# PA14_28730 Putative transcriptional regulator, Pseudomonas aeruginosa [A0A0H2ZB79]

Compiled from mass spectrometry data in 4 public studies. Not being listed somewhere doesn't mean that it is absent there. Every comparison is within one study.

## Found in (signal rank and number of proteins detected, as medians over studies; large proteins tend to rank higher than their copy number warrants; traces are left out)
cultured cells — #1500 of 2700 (3 studies, 1000 to 1700)

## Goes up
Pseudomonas aeruginosa PA14 liquid cultures; 3 h vs 1 h of growth: 1.8× (n=4)
Pseudomonas aeruginosa PA14 liquid cultures; 6 h vs 1 h of growth: 3× (n=4)
Pseudomonas aeruginosa PA14 liquid cultures; 10 h vs 1 h of growth: 3.2× (n=4)

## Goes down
Pseudomonas aeruginosa UCBPP-PA14 cells in MOPS minimal medium; nutrient-replete growth vs 48 h nitrogen starvation: 2× (n=4)